## Q8K2W9 (Uncharacterized protein C14orf93 homolog), Mus musculus

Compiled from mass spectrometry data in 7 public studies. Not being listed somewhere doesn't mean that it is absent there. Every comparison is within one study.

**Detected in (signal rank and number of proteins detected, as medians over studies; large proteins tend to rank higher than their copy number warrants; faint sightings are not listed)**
- liver  #4800 of 7800 (2 studies, 3800 to 5800)

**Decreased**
- mouse EPP2 pancreatic cancer cells with doxycycline-induced Cas9 | Ctu1 knockout vs control, both with 50 nM rapamycin | 1.8x (n=5)
- mouse EPP2 pancreatic cancer cells with doxycycline-induced Cas9 | Elp3 knockout vs control, both with 50 nM rapamycin | 1.8x (n=5)
- liver of male C57BL/6 mice | CCl4 vs olive oil control | 1.4x (n=3)

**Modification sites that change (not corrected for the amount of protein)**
- S226 phosphorylation (Q8K2W9): mouse Ba/F3 cells expressing FLT3-ITD with the insertion in the juxtamembrane domain | quizartinib (24 h) vs untreated | 2.8x higher (n=4)
- S226 phosphorylation (Q8K2W9): mouse NMuMG mammary epithelial cells stably expressing the indicated construct | Fgfr2 lacking exon 18 overexpression vs GFP | 1.8x lower (n=4)
- S226 phosphorylation (Q8K2W9): mouse NMuMG mammary epithelial cells stably expressing the indicated construct | Fgfr2 lacking exon 18 vs full-length Fgfr2 | 1.5x lower (n=4)
- S286 phosphorylation (Q8K2W9): Erk1-knockout, Erk2-null mouse embryonic stem cells expressing analogue-sensitive Erk2 Q103A and inducible cRAF-ErT2 | 4OHT induction of cRAF-ErT2 (2 h) vs non-induced, both with DMSO | 1.5x lower (n=3)
- S512 phosphorylation (Q8K2W9): mouse Ba/F3 pro-B cells expressing JAK2 | JAK2 V617F vs wild-type JAK2, both untreated | quantified only in WT untreated (n=4)
- S512 phosphorylation (Q8K2W9): mouse Ba/F3 cells expressing FLT3-ITD with the insertion in the juxtamembrane domain | quizartinib (24 h) vs untreated | 2.1x higher (n=4)